## Escherichia coli ybjP, Uncharacterized lipoprotein YbjP [P75818]

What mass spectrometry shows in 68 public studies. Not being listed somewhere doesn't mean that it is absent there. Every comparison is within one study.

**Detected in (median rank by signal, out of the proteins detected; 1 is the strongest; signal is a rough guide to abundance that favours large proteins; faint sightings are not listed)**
• cultured cells (Escherichia coli with Escherichia phage hildybeyeler): #210 of 2400 (1 study)
• adhered cells: #250 of 1000 (1 study)
• biofilm: #410 of 2100 (2 studies, 350 to 480)
• cultured cells (Escherichia coli with Eggerthella lenta): #440 of 1300 (1 study)
• cultured cells: #570 of 1700 (56 studies, middle half 400 to 740)
• cultured cells (Escherichia coli with Piromyces finnis): #680 of 1600 (1 study)

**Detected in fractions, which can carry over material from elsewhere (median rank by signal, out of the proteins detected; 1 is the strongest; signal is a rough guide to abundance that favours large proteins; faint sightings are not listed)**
• cultured cells, outer membrane: #8 of 400 (1 study)
• cultured cells, Tris/SDS-soluble fraction: #13 of 650 (1 study)
• cultured cells, Tris/Triton X-100-soluble fraction: #51 of 820 (1 study)
• cultured cells, outer membrane vesicles: #37 of 210 (1 study)
• cultured cells, biomineralized gold nanoparticles: #48 of 230 (1 study)
• cultured cells, inclusion bodies: #130 of 1100 (1 study)
• cultured cells, insoluble fraction: #210 of 2000 (2 studies, 97 to 320)
• cultured cells, membranes: #240 of 1600 (2 studies, 19 to 460)
• cultured cells, membrane vesicles, gradient fraction 10: #210 of 1100 (1 study)
• cultured cells, membrane vesicles: #270 of 1500 (1 study)
• cultured cells, membrane vesicles, gradient fraction 8: #330 of 2000 (1 study)
• cultured cells, membrane vesicles, gradient fraction 7: #420 of 2000 (1 study)
• cultured cells, membrane vesicles, gradient fraction 11: #450 of 1900 (1 study)
• cultured cells, protein aggregates: #550 of 2400 (1 study)
• cultured cells, membrane vesicles, gradient fraction 6: #540 of 2000 (1 study)

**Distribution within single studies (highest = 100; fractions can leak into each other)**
• fractions of cultured cells: membrane vesicles, gradient fraction 8 100, membrane vesicles 100, membrane vesicles, gradient fraction 10 94, membrane vesicles, gradient fraction 7 75, down to membrane vesicles, gradient fraction 2 13
• fractions of cultured cells: Tris/SDS-soluble fraction 100, Tris/Triton X-100-soluble fraction 67

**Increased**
• editing-deficient IleRS vs wild-type IleRS, both with clpB deletion and norvaline added, in Escherichia coli K-12 cells: 1.7× (n=4)
• valine added vs no addition, editing-deficient IleRS with clpB deletion, in Escherichia coli K-12 cells: 1.5× (n=4)
• norvaline added vs no addition, editing-deficient IleRS with clpB deletion, in Escherichia coli K-12 cells: 1.7× (n=4)
• early stationary phase vs exponential phase, in Escherichia coli K-12 DH5α cells grown in M9LB medium: 1.8× (n=3)
• sdsR deletion vs wild type, in Escherichia coli K-12 MG1655 cells grown in Gutnick minimal medium and nitrogen-starved for 24 h: 1.4× (n=3)
• strain LY177 vs strain BW25113, both in glucose, in Escherichia coli cells grown in M9 minimal medium: 1.9× (n=3)
• stationary phase (22 h) vs exponential phase (3 h), in Escherichia coli BLR(DE3) cells grown in Luria Bertani broth: 2.8× (n=5)

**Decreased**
• dnaKJ deletion vs wild type, in Escherichia coli MG1655 cells grown in LB: 2.4× (n=2)
• dnaKJ and lon deletion vs wild type, in Escherichia coli MG1655 cells grown in LB: 2.1× (n=2)
• periplasmic hGH production (Hbp signal peptide) vs empty vector, in Escherichia coli W3110 Δrha cells carrying a rhamnose-inducible expression vector, grown in LB: 1.7× (n=3)
• 90 min outgrowth vs stationary phase (0 min), in Escherichia coli K-12 cells growing in LB: 2.2× (n=2)
• hfq deletion vs wild type, in Escherichia coli K-12 MG1655 cells grown in Gutnick minimal medium and nitrogen-starved for 24 h: 2.9× (n=3)
• tusA deletion vs wild type, in Escherichia coli BW25113 cells grown anaerobically in LB with nitrate: 2.3× (n=3)
• 0.95 mM glyphosate from start (chronic) vs vehicle control, in Escherichia coli K-12 MG1655 cultures in minimal medium: 1.6× (n=3)
• glucose plus casamino acids vs glucose only, wild type, in Escherichia coli BW25113 cells grown in M9 minimal medium: 1.6× (n=3)
• glucose plus casamino acids vs glucose only, strain LY177, in Escherichia coli cells grown in M9 minimal medium: 2× (n=3)
• tolC ybjP double deletion vs wild type, exponential phase, in Escherichia coli BW25113 cells grown in Mueller Hinton broth, exponential phase: quantified only in WT exponential (n=3)
• ybjP deletion vs wild type, stationary phase, in Escherichia coli BW25113 cells grown in Mueller Hinton broth, stationary phase: quantified only in WT stationary (n=3)
• tolC ybjP double deletion vs wild type, stationary phase, in Escherichia coli BW25113 cells grown in Mueller Hinton broth, stationary phase: quantified only in WT stationary (n=3)
• Resc4 expression vs natural metC expression, in soluble fraction of E. coli delta metC cells grown in minimal medium to stationary phase: 2× (n=3)

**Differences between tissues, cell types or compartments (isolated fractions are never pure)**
• Tris/Triton X-100-soluble fraction vs Tris-soluble fraction, in Escherichia coli K-12 MG1655 cells grown in LB to early stationary phase: quantified only in Triton-soluble (n=3)
• Tris/SDS-soluble fraction vs Tris-soluble fraction, in Escherichia coli K-12 MG1655 cells grown in LB to early stationary phase: quantified only in SDS-soluble (n=3)